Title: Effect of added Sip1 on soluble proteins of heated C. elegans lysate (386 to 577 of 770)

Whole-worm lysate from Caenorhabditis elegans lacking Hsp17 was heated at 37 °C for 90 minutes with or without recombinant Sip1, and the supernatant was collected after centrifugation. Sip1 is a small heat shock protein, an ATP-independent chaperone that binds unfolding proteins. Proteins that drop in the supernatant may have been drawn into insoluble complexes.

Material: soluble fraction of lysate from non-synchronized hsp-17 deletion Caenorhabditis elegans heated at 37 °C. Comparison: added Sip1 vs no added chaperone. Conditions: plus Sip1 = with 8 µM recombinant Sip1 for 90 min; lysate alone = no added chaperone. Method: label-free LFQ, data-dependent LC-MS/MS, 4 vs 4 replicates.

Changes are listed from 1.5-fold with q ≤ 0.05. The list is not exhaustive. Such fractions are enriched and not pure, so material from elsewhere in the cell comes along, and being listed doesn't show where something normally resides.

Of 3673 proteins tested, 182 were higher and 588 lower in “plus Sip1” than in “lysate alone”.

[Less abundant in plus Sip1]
- tomm-70 – Mitochondrial import receptor subunit tomm-70 [Q02335] | 2-fold, 2/2 agree
- apa-2 – AP-2 complex subunit alpha [Q22601] | 2-fold, 4/4 agree
- pfas-1 – Probable phosphoribosylformylglycinamidine synthase [Q19311] | 2-fold, 4/4 agree
- faah-1 – Fatty acid amide hydrolase 1 [Q17449] | 2-fold, 4/4 agree
- panl-2 – PolyA-specific ribonuclease subunit panl-2 [P53015] | 2-fold, 3/3 agree
- rheb-1 – GTP-binding protein Rheb homolog 1 [P34443] | 2-fold, 2/2 agree
- smrd-1 – SWI/SNF-related matrix-associated actin-dependent regulator of chromatin subfamily A containing DEAD/H box 1 homolog [G5EDG2] | 2-fold, 4/4 agree
- nuo-1 – NADH dehydrogenase [ubiquinone] flavoprotein 1, mitochondrial [Q17880] | 2-fold, 4/4 agree
- hda-3 – Histone deacetylase [G5ECH0] | 2-fold, 4/4 agree
- sac-1 – SAC domain-containing protein [Q93641] | 2-fold, 2/2 agree
- CELE_Y39A3CL.4 – TLDc domain-containing protein [G4SRU7] | 2-fold, 3/3 agree
- rpb-11 – Probable DNA-directed RNA polymerase II subunit RPB11 [Q9XVH6] | 2-fold, 4/4 agree
- CELE_T06E6.1 – WD repeat-containing protein 74 [O45757] | 2-fold, 3/3 agree
- C46G7.2 – Uncharacterized protein [O02141] | 2-fold, 2/2 agree
- algn-11 – GDP-Man:Man(3)GlcNAc(2)-PP-Dol alpha-1,2-mannosyltransferase [P53993] | 2-fold, 2/2 agree
- alh-6 – Multifunctional fusion protein [G5EC31] | 2-fold, 4/4 agree
- abcf-3 – ABC transporter, class F [Q20306] | 2-fold, 4/4 agree
- grd-3 – Ground-like domain-containing protein [Q9TYW7] | 2-fold, 4/4 agree
- phb-2 – Mitochondrial prohibitin complex protein 2 [P50093] | 2-fold, 4/4 agree
- ric-8 – Chaperone ric-8 [Q9GSX9] | 2-fold, 4/4 agree
- trd-1 – Tetratricopeptide repeat-containing protein trd-1 [P41842] | 2-fold, 4/4 agree
- C49A9.6 – MATH (Meprin-associated Traf homology) domain containing [O44150] | 1.9-fold, 3/3 agree
- ogdh-1 – 2-oxoglutarate dehydrogenase, mitochondrial [O61199] | 1.9-fold, 4/4 agree
- cwf-19L1 – CWF19-like protein 1 homolog [O16216] | 1.9-fold, 4/4 agree
- let-721 – Electron transfer flavoprotein-ubiquinone oxidoreductase, mitochondrial [Q11190] | 1.9-fold, 4/4 agree
- sca-1 – Calcium-transporting ATPase [Q9XU13] | 1.9-fold, 4/4 agree
- obr-4 – Oxysterol-binding protein [O01686] | 1.9-fold, 4/4 agree
- lys-7 – Lysozyme-like protein 7 [O16202] | 1.9-fold, 2/2 agree
- CELE_Y65B4A.8 – CTP_transf_like domain-containing protein [Q9BL56] | 1.9-fold, 4/4 agree
- mev-1 – Succinate dehydrogenase cytochrome b560 subunit, mitochondrial [P41956] | 1.9-fold, 4/4 agree
- stl-1 – Stomatin-like protein stl-1 [H2FLJ1] | 1.9-fold, 4/4 agree
- CELE_K07C5.2 – Aldo_ket_red domain-containing protein [Q21274] | 1.9-fold, 4/4 agree
- xpo-1 – Importin N-terminal domain-containing protein [Q23089] | 1.9-fold, 4/4 agree
- soc-2 – Leucine-rich repeat protein soc-2 [Q22875] | 1.9-fold, 4/4 agree
- pyc-1 – Pyruvate carboxylase 1 [O17732] | 1.9-fold, 4/4 agree
- lact-3 – Beta-lactamase domain-containing protein [Q21569] | 1.9-fold, 3/3 agree
- C14H10.3 – Pyridoxal-dependent decarboxylase domain-containing protein 1 [B1Q254] | 1.9-fold, 4/4 agree
- CELE_F52B5.2 – Protein kinase domain-containing protein [Q20643] | 1.9-fold, 4/4 agree
- atgp-1 – Aamy domain-containing protein [Q9XVU3] | 1.9-fold, 4/4 agree
- npp-23 – Nuclear Pore complex Protein [Q17872] | 1.9-fold, 4/4 agree
- rpb-3 – RPOLD domain-containing protein [Q93338] | 1.9-fold, 4/4 agree
- deps-1 – P-granule-associated protein deps-1 [Q9N303] | 1.9-fold, 4/4 agree
- pmp-5 – ABC transmembrane type-1 domain-containing protein [H2L034] | 1.9-fold, 3/3 agree
- puf-9 – PUM-HD domain-containing protein [Q23191] | 1.9-fold, 3/3 agree
- W09H1.5 – Enoyl-[acyl-carrier-protein] reductase, mitochondrial [O45903] | 1.9-fold, 4/4 agree
- CELE_T16G1.7 – CHK domain-containing protein [Q9U368] | 1.9-fold, 4/4 agree
- ttll-12 – Tubulin--tyrosine ligase-like protein 12 [Q09512] | 1.9-fold, 4/4 agree
- eif-3.E – Eukaryotic translation initiation factor 3 subunit E [O61820] | 1.9-fold, 4/4 agree
- CELE_Y73F8A.24 – General transcription factor IIH subunit 4 [Q9NA35] | 1.9-fold, 4/4 agree
- CELE_Y71H2AM.6 – DNA/pantothenate metabolism flavoprotein C-terminal domain-containing protein [Q9BL36] | 1.9-fold, 4/4 agree
- mec-7 – Tubulin beta-1 chain [P12456] | 1.9-fold, 4/4 agree
- CELE_R08E5.3 – Methyltranfer_dom domain-containing protein [O01593] | 1.9-fold, 4/4 agree
- cpr-1 – Gut-specific cysteine proteinase [P25807] | 1.9-fold, 4/4 agree
- ssl-1 – Helicase ssl-1 [Q9NEL2] | 1.9-fold, 4/4 agree
- rpn-7 – 26S proteasome non-ATPase regulatory subunit 6 [Q20585] | 1.9-fold, 4/4 agree
- mig-2 – Rac-like GTPase [G5EBV3] | 1.9-fold, 4/4 agree
- fasn-1 – 3-oxoacyl-[acyl-carrier-protein] reductase [P91871] | 1.9-fold, 4/4 agree
- ZK686.3 – Probable dolichyl-diphosphooligosaccharide--protein glycosyltransferase subunit 3 [P34669] | 1.9-fold, 4/4 agree
- eif-3.F – Eukaryotic translation initiation factor 3 subunit F [Q18967] | 1.9-fold, 4/4 agree
- hipr-1 – Huntington interacting protein related 1 [Q02328] | 1.9-fold, 4/4 agree
- slc-25a18.1 – SLC (SoLute Carrier) homolog [Q93540] | 1.9-fold, 3/3 agree
- cand-1 – Cullin-associated NEDD8-dissociated protein 1 [G5ED41] | 1.9-fold, 4/4 agree
- atic-1 – 5-aminoimidazole-4-carboxamide ribonucleotide formyltransferase [Q95QQ4] | 1.9-fold, 4/4 agree
- hpo-19 – NADH-cytochrome b5 reductase [O16521] | 1.9-fold, 4/4 agree
- sftb-1 – SF3b1 domain-containing protein [G5EEQ8] | 1.9-fold, 4/4 agree
- eak-7 – TLDc domain-containing protein [Q21342] | 1.9-fold, 4/4 agree
- CELE_T25G3.3 – 60S ribosomal export protein NMD3 [Q22792] | 1.9-fold, 4/4 agree
- CELE_T12B3.3 – GP-PDE domain-containing protein [Q9UAW8] | 1.9-fold, 3/3 agree
- unc-18 – Acetylcholine regulator unc-18 [P34815] | 1.9-fold, 4/4 agree
- imb-1 – Importin N-terminal domain-containing protein [Q9BIB8] | 1.9-fold, 4/4 agree
- herc-1 – HECT domain-containing protein [Q9BL11] | 1.9-fold, 4/4 agree
- moma-1 – MICOS complex subunit MIC27 [Q21154] | 1.9-fold, 3/3 agree
- B0416.5 – Uncharacterized protein B0416.5 [Q11073] | 1.9-fold, 4/4 agree
- ugt-49 – UDP-glucuronosyltransferase [Q17399] | 1.9-fold, 4/4 agree
- C01F6.9 – 4F5 domain-containing protein [G5EDA6] | 1.9-fold, 4/4 agree
- eat-6 – Sodium/potassium-transporting ATPase subunit alpha [P90735] | 1.8-fold, 4/4 agree
- CELE_F29B9.11 – Cytochrome c oxidase polypeptide VIIc [Q9GYI1] | 1.8-fold, 4/4 agree
- oatr-1 – Probable ornithine aminotransferase, mitochondrial [Q18040] | 1.8-fold, 4/4 agree
- B0250.5 – Probable 3-hydroxyisobutyrate dehydrogenase, mitochondrial [Q9XTI0] | 1.8-fold, 4/4 agree
- CELE_M7.8 – aralkylamine N-acetyltransferase [Q21589] | 1.8-fold, 2/2 agree
- pid-3 – Protein pid-3 [O76616] | 1.8-fold, 4/4 agree
- eif-3.l – Eukaryotic translation initiation factor 3 subunit L [A0A1N7SYP6] | 1.8-fold, 4/4 agree
- mek-1 – Dual specificity mitogen-activated protein kinase kinase mek-1 [Q21307] | 1.8-fold, 4/4 agree
- mmaa-1 – Methylmalonic aciduria type A homolog, mitochondrial [Q22111] | 1.8-fold, 4/4 agree
- CELE_F37C4.6 – Amino_oxidase domain-containing protein [O61196] | 1.8-fold, 4/4 agree
- misc-1 – Mitochondrial 2-oxoglutarate/malate carrier protein [P90992] | 1.8-fold, 4/4 agree
- nuo-4 – NADH dehydrogenase [ubiquinone] 1 alpha subcomplex subunit 10, mitochondrial [Q21233] | 1.8-fold, 4/4 agree
- emg-1 – Ribosomal RNA small subunit methyltransferase nep-1 [Q9XX15] | 1.8-fold, 4/4 agree
- R53.4 – Putative ATP synthase subunit f, mitochondrial [Q22021] | 1.8-fold, 4/4 agree
- acdh-1 – Acyl CoA DeHydrogenase [H2KZG6] | 1.8-fold, 4/4 agree
- rab-14 – Ras-related protein Rab-14 [Q93874] | 1.8-fold, 4/4 agree
- C01G10.9 – Methylthioribose-1-phosphate isomerase [Q93169] | 1.8-fold, 4/4 agree
- wapl-1 – Wings apart-like protein homolog 1 [H2L0H5] | 1.8-fold, 4/4 agree
- CELE_R05F9.6 – phosphoglucomutase (alpha-D-glucose-1,6-bisphosphate-dependent) [Q21742] | 1.8-fold, 4/4 agree
- spcs-1 – Signal peptidase complex subunit 1 [O44953] | 1.8-fold, 3/3 agree
- ctc-2 – Cytochrome c oxidase subunit 2 [P24894] | 1.8-fold, 4/4 agree
- gsa-1 – G protein, Subunit Alpha [Q7KPV0] | 1.8-fold, 4/4 agree
- asb-1 – ATP synthase F(0) complex subunit B1, mitochondrial [Q20053] | 1.8-fold, 4/4 agree
- dhs-9 – DeHydrogenases, Short chain [Q9N538] | 1.8-fold, 4/4 agree
- cls-2 – Protein CLASP-2 [P32744] | 1.8-fold, 4/4 agree
- CELE_T22B7.3 – Amidinotransferase [Q23042] | 1.8-fold, 4/4 agree
- gsy-1 – Glycogen [starch] synthase [Q9U2D9] | 1.8-fold, 4/4 agree
- spl-1 – Sphingosine-1-phosphate lyase [Q9Y194] | 1.8-fold, 4/4 agree
- copa-1 – Coatomer subunit alpha [Q9N4H7] | 1.8-fold, 4/4 agree
- stt-3 – Dolichyl-diphosphooligosaccharide--protein glycosyltransferase subunit stt-3 [P46975] | 1.8-fold, 3/3 agree
- uba-2 – SUMO-activating enzyme subunit uba-2 [Q9NAN1] | 1.8-fold, 4/4 agree
- ddo-2 – D-aspartate oxidase 2 [Q19564] | 1.8-fold, 4/4 agree
- daf-31 – N-alpha-acetyltransferase daf-31 [O61219] | 1.8-fold, 4/4 agree
- CELE_Y69A2AR.18 – F-ATPase gamma subunit [Q95XJ0] | 1.8-fold, 4/4 agree
- let-92 – Serine/threonine-protein phosphatase 2A catalytic subunit [G5EGK8] | 1.8-fold, 4/4 agree
- ben-1 – Tubulin beta chain [Q18817] | 1.8-fold, 4/4 agree
- cox-4 – Cytochrome OXidase assembly protein [Q9U329] | 1.8-fold, 4/4 agree
- K02F3.2 – Probable calcium-binding mitochondrial carrier K02F3.2 [Q21153] | 1.8-fold, 4/4 agree
- idhb-1 – Probable isocitrate dehydrogenase [NAD] subunit beta, mitochondrial [Q93353] | 1.8-fold, 4/4 agree
- ncbp-2 – Nuclear cap-binding protein subunit 2 [Q93594] | 1.8-fold, 4/4 agree
- dhs-4 – DeHydrogenases, Short chain [O18030] | 1.8-fold, 4/4 agree
- hmp-2 – Beta-catenin-like protein hmp-2 [O44326] | 1.8-fold, 4/4 agree
- asb-2 – ATP synthase F(0) complex subunit B2, mitochondrial [Q19126] | 1.8-fold, 4/4 agree
- letm-1 – LETM1 (Leucine zipper, EF-hand, TransMembrane mitochondrial protein) homolog [Q9XVM0] | 1.8-fold, 4/4 agree
- clec-266 – C-type lectin domain-containing protein [Q7Z121] | 1.8-fold, 4/4 agree
- csn-1 – COP9 signalosome complex subunit 1 [Q9GS00] | 1.8-fold, 4/4 agree
- mrps-2 – Mitochondrial Ribosomal Protein, Small [O17004] | 1.8-fold, 4/4 agree
- mrps-16 – Small ribosomal subunit protein bS16m [Q10129] | 1.8-fold, 4/4 agree
- spcs-3 – Signal peptidase complex subunit 3 [P34525] | 1.8-fold, 3/3 agree
- ucr-1 – Cytochrome b-c1 complex subunit 1, mitochondrial [P98080] | 1.8-fold, 4/4 agree
- CELE_F53F1.3 – Aldo_ket_red domain-containing protein [P91998] | 1.8-fold, 4/4 agree
- mca-3 – Calcium-transporting ATPase [Q95XP6] | 1.8-fold, 4/4 agree
- nuo-3 – NADH Ubiquinone Oxidoreductase [O18236] | 1.8-fold, 4/4 agree
- tbb-2 – Tubulin beta-2 chain [P52275] | 1.8-fold, 4/4 agree
- mop-25.2 – MO25-like protein 2 [O18211] | 1.8-fold, 4/4 agree
- C27A7.5 – Asparaginase [A5Z2U6] | 1.8-fold, 4/4 agree
- map-1 – Methionine aminopeptidase [Q965Y1] | 1.8-fold, 4/4 agree
- T26C12.1 – 2-hydroxyacyl-CoA lyase 2 [O61856] | 1.8-fold, 4/4 agree
- CELE_F36A2.7 – Cytochrome c oxidase subunit 4 [P90860] | 1.8-fold, 4/4 agree
- sipa-1 – Rap-GAP domain-containing protein [A0A486WTR7] | 1.8-fold, 4/4 agree
- acdh-7 – Acyl CoA DeHydrogenase [Q22781] | 1.8-fold, 4/4 agree
- zig-11 – Ig-like domain-containing protein [Q9BPN5] | 1.8-fold, 4/4 agree
- dyn-1 – Dynamin GTPase [Q9U9I9] | 1.8-fold, 4/4 agree
- rps-0 – Small ribosomal subunit protein uS2 [P46769] | 1.8-fold, 4/4 agree
- bcat-1 – Branched-chain-amino-acid aminotransferase, cytosolic [P54688] | 1.8-fold, 4/4 agree
- ife-4 – Eukaryotic translation initiation factor 4E-4 [Q22888] | 1.8-fold, 3/3 agree
- repo-1 – Matrin-type domain-containing protein [Q19335] | 1.8-fold, 4/4 agree
- grld-1 – Glutamate Receptor Level Decreased [H2KYB8] | 1.7-fold, 4/4 agree
- idha-1 – Probable isocitrate dehydrogenase [NAD] subunit alpha, mitochondrial [Q93714] | 1.7-fold, 4/4 agree
- CELE_F09C3.2 – Phosphoglycolate phosphatase [O17773] | 1.7-fold, 4/4 agree
- CELE_Y53F4B.18 – Amidase domain-containing protein [Q9NAB7] | 1.7-fold, 4/4 agree
- arx-2 – Actin-related protein 2 [P53489] | 1.7-fold, 4/4 agree
- csn-4 – COP9 signalosome complex subunit 4 [Q9N359] | 1.7-fold, 4/4 agree
- CELE_F13E9.11 – Transmembrane protein [K8ESG8] | 1.7-fold, 3/3 agree
- K11H3.3 – Putative tricarboxylate transport protein, mitochondrial [P34519] | 1.7-fold, 4/4 agree
- pck-1 – Phosphoenolpyruvate carboxykinase (GTP) [O44906] | 1.7-fold, 4/4 agree
- nmat-2 – Nicotinamide/nicotinic acid mononucleotide adenylyltransferase 2 [P91851] | 1.7-fold, 4/4 agree
- copb-1 – Coatomer subunit beta [Q9TYL9] | 1.7-fold, 4/4 agree
- mtch-1 – MiTochondrial Carrier Homolog [H2KYJ5] | 1.7-fold, 4/4 agree
- cst-1 – Serine/threonine-protein kinase cst-1 [Q9NB31] | 1.7-fold, 3/3 agree
- dnc-4 – DyNactin Complex component [Q18194] | 1.7-fold, 2/2 agree
- gpb-2 – Guanine nucleotide-binding protein subunit beta-2 [Q20636] | 1.7-fold, 4/4 agree
- C34B2.8 – Complex I-B16.6 [O44955] | 1.7-fold, 4/4 agree
- mcm-5 – DNA replication licensing factor mcm-5 [Q21902] | 1.7-fold, 4/4 agree
- arp-1 – Actin-Related Proteins [Q9NA98] | 1.7-fold, 4/4 agree
- par-6 – Partitioning defective protein 6 [Q9NAN2] | 1.7-fold, 4/4 agree
- unc-37 – Transcription factor unc-37 [O02482] | 1.7-fold, 4/4 agree
- C10G8.4 – TIL domain-containing protein [Q94162] | 1.7-fold, 4/4 agree
- phy-2 – Prolyl 4-hydroxylase subunit alpha-2 [Q20065] | 1.7-fold, 4/4 agree
- glt-1 – Excitatory amino acid transporter [Q10901] | 1.7-fold, 4/4 agree
- vha-13 – V-type proton ATPase catalytic subunit A [Q9XW92] | 1.7-fold, 4/4 agree
- kdp-1 – KASH (Klarsicht/ANC-1/Syne Homology) Domain Protein [Q95PZ1] | 1.7-fold, 4/4 agree
- gcs-1 – Glutamate--cysteine ligase [Q20117] | 1.7-fold, 4/4 agree
- phb-1 – Mitochondrial prohibitin complex protein 1 [Q9BKU4] | 1.7-fold, 4/4 agree
- pfk-1.1 – ATP-dependent 6-phosphofructokinase 1 [Q9TZL8] | 1.7-fold, 4/4 agree
- myo-3 – Myosin-3 [P12844] | 1.7-fold, 4/4 agree
- prdh-1 – Proline dehydrogenase 1, mitochondrial [O45228] | 1.7-fold, 4/4 agree
- rpt-1 – 26S proteasome regulatory subunit 7 [Q18787] | 1.7-fold, 4/4 agree
- CELE_R07E4.3 – Complex III subunit 8 [Q21817] | 1.7-fold, 4/4 agree
- npl-4.1 – Nuclear protein localization protein 4 homolog 1 [H2KYU6] | 1.7-fold, 4/4 agree
- ego-2 – BRO1 domain-containing protein [G5EBN5] | 1.7-fold, 4/4 agree
- ant-1.1 – Adenine Nucleotide Translocator [O45865] | 1.7-fold, 4/4 agree
- sptl-1 – Serine palmitoyltransferase 1 [P91079] | 1.7-fold, 4/4 agree
- arf-3 – ADP-Ribosylation Factor related [G5EFK4] | 1.7-fold, 4/4 agree
- ate-1 – Arginyl-tRNA--protein transferase 1 [Q8I4H6] | 1.7-fold, 4/4 agree
- dap-3 – Mammalian cell Death Associated Protein related [G5EFC8] | 1.7-fold, 4/4 agree
- emb-5 – Suppressor of Ty 6 homolog [P34703] | 1.7-fold, 4/4 agree
- copg-1 – Probable coatomer subunit gamma [Q22498] | 1.7-fold, 4/4 agree
- rpt-3 – Probable 26S proteasome regulatory subunit 6B [P46502] | 1.7-fold, 4/4 agree
- mec-12 – Tubulin alpha-3 chain [P91910] | 1.7-fold, 4/4 agree
- rpn-3 – 26S proteasome non-ATPase regulatory subunit 3 [Q04908] | 1.7-fold, 4/4 agree
- mmcm-1 – Probable methylmalonyl-CoA mutase, mitochondrial [Q23381] | 1.7-fold, 4/4 agree
- clu-1 – Clustered mitochondria protein homolog [P34466] | 1.7-fold, 4/4 agree
- pptr-1 – Serine/threonine-protein phosphatase 2A regulatory subunit pptr-1 [O18178] | 1.7-fold, 4/4 agree
- rack-1 – Small ribosomal subunit protein RACK1 [Q21215] | 1.7-fold, 4/4 agree
- nduf-9 – NAD(P)-bd_dom domain-containing protein [Q9N3H3] | 1.7-fold, 4/4 agree
- cpt-1 – Carnitine O-palmitoyltransferase [Q9U2F2] | 1.7-fold, 4/4 agree